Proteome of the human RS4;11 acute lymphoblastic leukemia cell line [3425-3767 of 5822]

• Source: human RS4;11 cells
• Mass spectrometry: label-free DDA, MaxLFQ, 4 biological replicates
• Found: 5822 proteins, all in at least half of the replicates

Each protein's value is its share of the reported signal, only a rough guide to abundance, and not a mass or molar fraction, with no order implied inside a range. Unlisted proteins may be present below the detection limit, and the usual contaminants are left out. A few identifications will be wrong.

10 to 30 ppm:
gene,protein name
AAGAB,Alpha- and gamma-adaptin-binding protein p34
ABHD12,Lysophosphatidylserine lipase ABHD12
ABT1,Activator of basal transcription 1
ACADS,"Short-chain specific acyl-CoA dehydrogenase, mitochondrial"
ACTR10,Actin-related protein 10
ALAD,Delta-aminolevulinic acid dehydratase
ANAPC5,Anaphase-promoting complex subunit 5
ANKRD13A,Ankyrin repeat domain-containing protein 13A
ANKRD44,Serine/threonine-protein phosphatase 6 regulatory ankyrin repeat subunit B
ANO6,Anoctamin-6
AP1S2,AP-1 complex subunit sigma-2
APOE,Apolipoprotein E
ARFGAP3,ADP-ribosylation factor GTPase-activating protein 3
ASAP1,"Arf-GAP with SH3 domain, ANK repeat and PH domain-containing protein 1"
ATAD2B,ATPase family AAA domain-containing protein 2B
ATP6V1F,V-type proton ATPase subunit F
BABAM1,BRISC and BRCA1-A complex member 1
BAG1,BAG family molecular chaperone regulator 1
BCKDHB,"2-oxoisovalerate dehydrogenase subunit beta, mitochondrial"
BLOC1S5,Biogenesis of lysosome-related organelles complex 1 subunit 5
BPHL,Serine hydrolase BPHL
BRD1,Bromodomain-containing protein 1
BRI3BP,BRI3-binding protein
BRPF1,Peregrin
BUB1,Mitotic checkpoint serine/threonine-protein kinase BUB1
BUD13,BUD13 homolog
CAMK2G,Calcium/calmodulin-dependent protein kinase type II subunit gamma
CBLL1,E3 ubiquitin-protein ligase Hakai
CCDC117,Coiled-coil domain-containing protein 117
CCDC137,Coiled-coil domain-containing protein 137
CCDC97,Coiled-coil domain-containing protein 97
CD46,Membrane cofactor protein
CDCA5,Sororin
CELF1,CUGBP Elav-like family member 1
CEP131,Centrosomal protein of 131 kDa
CEP41,Centrosomal protein of 41 kDa
CEP43,Centrosomal protein 43
CEP55,Centrosomal protein of 55 kDa
CFAP298,Cilia- and flagella-associated protein 298
CHMP1B,Charged multivesicular body protein 1b
CIAO2A,Cytosolic iron-sulfur assembly component 2A
CIAO2B,Cytosolic iron-sulfur assembly component 2B
CLK3,Dual specificity protein kinase CLK3
CLPP,"ATP-dependent Clp protease proteolytic subunit, mitochondrial"
CNOT11,CCR4-NOT transcription complex subunit 11
COA6,Cytochrome c oxidase assembly factor 6 homolog
COG2,Conserved oligomeric Golgi complex subunit 2
COG6,Conserved oligomeric Golgi complex subunit 6
COQ9,"Ubiquinone biosynthesis protein COQ9, mitochondrial"
CREG1,Protein CREG1
CSNK1G2,Casein kinase I isoform gamma-2
CTSA,Lysosomal protective protein
CUSTOS,Protein CUSTOS
CXorf38,Uncharacterized protein CXorf38
CYB5R1,NADH-cytochrome b5 reductase 1
DCP1B,mRNA-decapping enzyme 1B
DCTN3,Dynactin subunit 3
DCTN4,Dynactin subunit 4
DCTN6,Dynactin subunit 6
DDX28,Probable ATP-dependent RNA helicase DDX28
DDX49,Probable ATP-dependent RNA helicase DDX49
DDX55,ATP-dependent RNA helicase DDX55
DDX59,Probable ATP-dependent RNA helicase DDX59
DERL1,Derlin-1
DGCR8,Microprocessor complex subunit DGCR8
DHTKD1,2-oxoadipate dehydrogenase complex component E1
DHX33,ATP-dependent RNA helicase DHX33
DLG3,Disks large homolog 3
DMAC1,Distal membrane-arm assembly complex protein 1
DST,Dystonin
DYRK1A,Dual specificity tyrosine-phosphorylation-regulated kinase 1A
EIF1AD,Probable RNA-binding protein EIF1AD
EMC2,ER membrane protein complex subunit 2
EMC7,Endoplasmic reticulum membrane protein complex subunit 7
ENAH,Protein enabled homolog
EPHX1,Epoxide hydrolase 1
ERGIC3,Endoplasmic reticulum-Golgi intermediate compartment protein 3
EVI2B,Protein EVI2B
EXOC8,Exocyst complex component 8
EXOSC2,Exosome complex component RRP4
F11R,Junctional adhesion molecule A
FASTKD2,"FAST kinase domain-containing protein 2, mitochondrial"
FBXO30,F-box only protein 30
FBXO6,F-box only protein 6
FCGRT,IgG receptor FcRn large subunit p51
FCHO1,F-BAR domain only protein 1
FIBP,Acidic fibroblast growth factor intracellular-binding protein
FLT3,Receptor-type tyrosine-protein kinase FLT3
FN3KRP,Ketosamine-3-kinase
FOXP1,Forkhead box protein P1
FPGS,"Folylpolyglutamate synthase, mitochondrial"
GALK2,N-acetylgalactosamine kinase
GCA,Grancalcin
GDE1,Glycerophosphodiester phosphodiesterase 1
GDPGP1,GDP-D-glucose phosphorylase 1
GEMIN8,Gem-associated protein 8
GGA1,ADP-ribosylation factor-binding protein GGA1
GHDC,GH3 domain-containing protein
GNG10/DNAJC25,Guanine nucleotide-binding protein G(I)/G(S)/G(O) subunit gamma-10
GNPNAT1,Glucosamine 6-phosphate N-acetyltransferase
GOLT1B,Vesicle transport protein GOT1B
GOSR1,Golgi SNAP receptor complex member 1
GPALPP1,GPALPP motifs-containing protein 1
GPD1L,Glycerol-3-phosphate dehydrogenase 1-like protein
GPX4,Phospholipid hydroperoxide glutathione peroxidase GPX4
GRAMD4,GRAM domain-containing protein 4
GSTZ1,Maleylacetoacetate isomerase
GTF2H2/GTF2H2C,General transcription factor IIH subunit 2
HDDC3,"Guanosine-3',5'-bis(diphosphate) 3'-pyrophosphohydrolase MESH1"
HELZ,Probable helicase with zinc finger domain
HIKESHI,Protein Hikeshi
HOXA10,Homeobox protein Hox-A10
HS2ST1,Heparan sulfate 2-O-sulfotransferase 1
HTATIP2,Protein HTATIP2
HTRA2,"Serine protease HTRA2, mitochondrial"
HVCN1,Voltage-gated hydrogen channel 1
ICAM1,Intercellular adhesion molecule 1
IFT27,Intraflagellar transport protein 27 homolog
IGF2BP1,Insulin-like growth factor 2 mRNA-binding protein 1
IMP3,U3 small nucleolar ribonucleoprotein protein IMP3
IMP4,U3 small nucleolar ribonucleoprotein protein IMP4
INTS7,Integrator complex subunit 7
ITPR2,"Inositol 1,4,5-trisphosphate-gated calcium channel ITPR2"
IVNS1ABP,Influenza virus NS1A-binding protein
KATNA1,Katanin p60 ATPase-containing subunit A1
KDELR1,ER lumen protein-retaining receptor 1
KGD4,Alpha-ketoglutarate dehydrogenase component 4
KHDC4,KH homology domain-containing protein 4
KHNYN,Protein KHNYN
L2HGDH,"L-2-hydroxyglutarate dehydrogenase, mitochondrial"
LCK,Tyrosine-protein kinase Lck
LDAH,Lipid droplet-associated hydrolase
LIPA,Lysosomal acid lipase/cholesteryl ester hydrolase
LRRC41,Leucine-rich repeat-containing protein 41
LSM14B,Protein LSM14 homolog B
LYPLAL1,Lysophospholipase-like protein 1
MACROD1,ADP-ribose glycohydrolase MACROD1
MAD2L2,Mitotic spindle assembly checkpoint protein MAD2B
MAEA,E3 ubiquitin-protein transferase MAEA
MAP3K20,Mitogen-activated protein kinase kinase kinase 20
MAPK1IP1L,MAPK-interacting and spindle-stabilizing protein-like
MAPK3,Mitogen-activated protein kinase 3
MAPKAPK3,MAP kinase-activated protein kinase 3
MARCHF5,E3 ubiquitin-protein ligase MARCHF5
MARS2,"Methionine--tRNA ligase, mitochondrial"
MCAM,Cell surface glycoprotein MUC18
MECP2,Methyl-CpG-binding protein 2
MED15,Mediator of RNA polymerase II transcription subunit 15
MED8,Mediator of RNA polymerase II transcription subunit 8
METTL1,tRNA (guanine-N(7)-)-methyltransferase
MFF,Mitochondrial fission factor
MGAT2,"Alpha-1,6-mannosyl-glycoprotein 2-beta-N-acetylglucosaminyltransferase"
MGME1,Mitochondrial genome maintenance exonuclease 1
MIDEAS,Mitotic deacetylase-associated SANT domain protein
MMTAG2,Multiple myeloma tumor-associated protein 2
MPC1,Mitochondrial pyruvate carrier 1
MRM3,"rRNA methyltransferase 3, mitochondrial"
MRPL16,Large ribosomal subunit protein uL16m
MRPL18,Large ribosomal subunit protein uL18m
MRPL27,Large ribosomal subunit protein bL27m
MRPL40,Large ribosomal subunit protein mL40
MRPL41,Large ribosomal subunit protein mL41
MRPL48,Large ribosomal subunit protein mL48
MRPS24,Small ribosomal subunit protein uS3m
MRPS6,Small ribosomal subunit protein bS6m
MSTO1,Protein misato homolog 1
MT-CO3,Cytochrome c oxidase subunit 3
MTMR6,"Phosphatidylinositol-3,5-bisphosphate 3-phosphatase MTMR6"
MYO1B,Unconventional myosin-Ib
NAA20,N-alpha-acetyltransferase 20
NAGA,Alpha-N-acetylgalactosaminidase
NCAPH2,Condensin-2 complex subunit H2
NCDN,Neurochondrin
NCF1/NCF1B/NCF1C,Neutrophil cytosol factor 1
NCK1,SH2/SH3 adapter protein NCK1
NDUFA12,NADH dehydrogenase [ubiquinone] 1 alpha subcomplex subunit 12
NDUFA2,NADH dehydrogenase [ubiquinone] 1 alpha subcomplex subunit 2
NDUFA6,NADH dehydrogenase [ubiquinone] 1 alpha subcomplex subunit 6
NDUFB3,NADH dehydrogenase [ubiquinone] 1 beta subcomplex subunit 3
NDUFB4,NADH dehydrogenase [ubiquinone] 1 beta subcomplex subunit 4
NDUFS4,"NADH dehydrogenase [ubiquinone] iron-sulfur protein 4, mitochondrial"
NEK7,Serine/threonine-protein kinase Nek7
NFATC2,"Nuclear factor of activated T-cells, cytoplasmic 2"
NPC2,NPC intracellular cholesterol transporter 2
NSD2,Histone-lysine N-methyltransferase NSD2
NSMAF,Protein FAN
NSMCE1,Non-structural maintenance of chromosomes element 1 homolog
NT5C,"5'(3')-deoxyribonucleotidase, cytosolic type"
NUCB1,Nucleobindin-1
NUDT4,Diphosphoinositol polyphosphate phosphohydrolase 2
NUF2,Kinetochore protein Nuf2
OBI1,ORC ubiquitin ligase 1
ORC5,Origin recognition complex subunit 5
OVCA2,Esterase OVCA2
PAG1,Phosphoprotein associated with glycosphingolipid-enriched microdomains 1
PANK4,4'-phosphopantetheine phosphatase
PARP14,Protein mono-ADP-ribosyltransferase PARP14
PAXBP1,PAX3- and PAX7-binding protein 1
PAXIP1,PAX-interacting protein 1
PDPR,"Pyruvate dehydrogenase phosphatase regulatory subunit, mitochondrial"
PDXK,Pyridoxal kinase
PEA15,Astrocytic phosphoprotein PEA-15
PHACTR4,Phosphatase and actin regulator 4
PHC2,Polyhomeotic-like protein 2
PHF14,PHD finger protein 14
PHF20L1,PHD finger protein 20-like protein 1
PHF8,Histone lysine demethylase PHF8
PLBD2,Putative phospholipase B-like 2
PNO1,RNA-binding protein PNO1
PODXL,Podocalyxin
POLR1F,DNA-directed RNA polymerase I subunit RPA43
POLR3B,DNA-directed RNA polymerase III subunit RPC2
POU2F1,"POU domain, class 2, transcription factor 1"
PPCS,Phosphopantothenate--cysteine ligase
PPIL2,RING-type E3 ubiquitin-protein ligase PPIL2
PPOX,Protoporphyrinogen oxidase
PRC1,Protein regulator of cytokinesis 1
PREPL,Prolyl endopeptidase-like
PRKD2,Serine/threonine-protein kinase D2
PRPF39,Pre-mRNA-processing factor 39
PRPSAP1,Phosphoribosyl pyrophosphate synthase-associated protein 1
PTK2,Focal adhesion kinase 1
PTPN7,Tyrosine-protein phosphatase non-receptor type 7
PURA,Transcriptional activator protein Pur-alpha
QSOX2,Sulfhydryl oxidase 2
RAB5A,Ras-related protein Rab-5A
RAB9A,Ras-related protein Rab-9A
RABL3,Rab-like protein 3
RAD51AP1,RAD51-associated protein 1
RAPGEF6,Rap guanine nucleotide exchange factor 6
RBM7,RNA-binding protein 7
RCC1L,RCC1-like G exchanging factor-like protein
REEP4,Receptor expression-enhancing protein 4
RHOT1,Mitochondrial Rho GTPase 1
RIMOC1,RAB7A-interacting MON1-CCZ1 complex subunit 1
RING1,E3 ubiquitin-protein ligase RING1
RIPK1,Receptor-interacting serine/threonine-protein kinase 1
RMND5A,E3 ubiquitin-protein transferase RMND5A
RNASEL,2-5A-dependent ribonuclease
RNF123,E3 ubiquitin-protein ligase RNF123
RPAP1,RNA polymerase II-associated protein 1
RPP21,Ribonuclease P protein subunit p21
RPP38,Ribonuclease P protein subunit p38
RPS6KA4,Ribosomal protein S6 kinase alpha-4
RPS6KB1,Ribosomal protein S6 kinase beta-1
RPTOR,Regulatory-associated protein of mTOR
RPUSD3,Mitochondrial mRNA pseudouridine synthase RPUSD3
RRAGC,Ras-related GTP-binding protein C
RREB1,Ras-responsive element-binding protein 1
S100A10,Protein S100-A10
SACS,Sacsin
SCAF1,"Splicing factor, arginine/serine-rich 19"
SCD,Stearoyl-CoA desaturase
SCLY,Selenocysteine lyase
SDE2,Splicing regulator SDE2
SENP3,Sentrin-specific protease 3
SERPINB8,Serpin B8
SETD2,Histone-lysine N-methyltransferase SETD2
SHKBP1,SH3KBP1-binding protein 1
SIRT5,"NAD-dependent protein deacylase sirtuin-5, mitochondrial"
SKP2,S-phase kinase-associated protein 2
SLC25A22,Mitochondrial glutamate carrier 1
SLC2A1,"Solute carrier family 2, facilitated glucose transporter member 1"
SLC38A1,Sodium-coupled neutral amino acid symporter 1
SLC38A2,Sodium-coupled neutral amino acid symporter 2
SLC43A3,Equilibrative nucleobase transporter 1
SLC7A1,High affinity cationic amino acid transporter 1
SLX9,Ribosome biogenesis protein SLX9 homolog
SMARCAL1,SWI/SNF-related matrix-associated actin-dependent regulator of chromatin subfamily A-like protein 1
SMN1,Survival motor neuron protein
SNTB1,Beta-1-syntrophin
SPAST,Spastin
SPR,Sepiapterin reductase
SRA1,Steroid receptor RNA activator 1
SRFBP1,Serum response factor-binding protein 1
STK11IP,Serine/threonine-protein kinase 11-interacting protein
STRN3,Striatin-3
STX8,Syntaxin-8
SYF2,Pre-mRNA-splicing factor SYF2
SYNGR2,Synaptogyrin-2
SYVN1,E3 ubiquitin-protein ligase synoviolin
TAF5,Transcription initiation factor TFIID subunit 5
TBC1D1,TBC1 domain family member 1
TBC1D23,TBC1 domain family member 23
TBC1D24,TBC1 domain family member 24
TBC1D9B,TBC1 domain family member 9B
TBK1,Serine/threonine-protein kinase TBK1
TCF25,Ribosome quality control complex subunit TCF25
TCL1A,T-cell leukemia/lymphoma protein 1A
TDP1,Tyrosyl-DNA phosphodiesterase 1
TDP2,Tyrosyl-DNA phosphodiesterase 2
TEX2,Testis-expressed protein 2
TIGAR,"Fructose-2,6-bisphosphatase TIGAR"
TIMM21,Mitochondrial import inner membrane translocase subunit Tim21
TIMM8A,Mitochondrial import inner membrane translocase subunit Tim8 A
TLE3,Transducin-like enhancer protein 3
TLR7,Toll-like receptor 7
TMEM126A,Transmembrane protein 126A
TMEM205,Transmembrane protein 205
TMEM209,Transmembrane protein 209
TMEM30A,Cell cycle control protein 50A
TMEM70,"Transmembrane protein 70, mitochondrial"
TMT1A,Thiol S-methyltransferase TMT1A
TNFAIP8,Tumor necrosis factor alpha-induced protein 8
TNIP1,TNFAIP3-interacting protein 1
TOE1,Target of EGR1 protein 1
TOR1AIP2,Torsin-1A-interacting protein 2
TPM1,Tropomyosin alpha-1 chain
TRAPPC5,Trafficking protein particle complex subunit 5
TREX1,Three-prime repair exonuclease 1
TRMT5,tRNA (guanine(37)-N(1))-methyltransferase
TRMT61B,"tRNA (adenine(58)-N(1))-methyltransferase, mitochondrial"
TTC39C,Tetratricopeptide repeat protein 39C
TUT7,Terminal uridylyltransferase 7
UBE2G1,Ubiquitin-conjugating enzyme E2 G1
UBL4A,Ubiquitin-like protein 4A
UBLCP1,Ubiquitin-like domain-containing CTD phosphatase 1
UBQLN2,Ubiquilin-2
UBR2,E3 ubiquitin-protein ligase UBR2
UBXN6,UBX domain-containing protein 6
UIMC1,BRCA1-A complex subunit RAP80
UNC119B,Protein unc-119 homolog B
UNK,RING finger protein unkempt homolog
URI1,Unconventional prefoldin RPB5 interactor 1
USF1,Upstream stimulatory factor 1
UTP3,Something about silencing protein 10
VAV3,Guanine nucleotide exchange factor VAV3
VEZF1,Vascular endothelial zinc finger 1
VPS53,Vacuolar protein sorting-associated protein 53 homolog
VTI1B,Vesicle transport through interaction with t-SNAREs homolog 1B
WASH3P/WASH2P/WASHC1,Putative WAS protein family homolog 3
WBP2,WW domain-binding protein 2
WDR37,WD repeat-containing protein 37
YIPF5,Protein YIPF5
YTHDF1,YTH domain-containing family protein 1
ZBTB7A,Zinc finger and BTB domain-containing protein 7A
ZCCHC3,Zinc finger CCHC domain-containing protein 3
ZKSCAN1,Zinc finger protein with KRAB and SCAN domains 1
ZMIZ1,Zinc finger MIZ domain-containing protein 1
ZNG1B,Zinc-regulated GTPase metalloprotein activator 1B
ZWILCH,Protein zwilch homolog
ZWINT,Outer kinetochore KNL1 complex subunit ZWINT
ZZEF1,Zinc finger ZZ-type and EF-hand domain-containing protein 1